Oryza sativa 2ODD11 – 2-oxoglutarate-dependent dioxygenase 11

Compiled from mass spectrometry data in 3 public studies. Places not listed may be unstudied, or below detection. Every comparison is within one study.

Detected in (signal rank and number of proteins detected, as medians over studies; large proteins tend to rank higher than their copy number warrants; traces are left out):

- leaf (Oryza sativa with Magnaporthe oryzae) | #1300 of 2300 (1 study)
- leaf | #2500 of 5200 (2 studies, 1200 to 3900)
- seedling | #2400 of 4200 (1 study)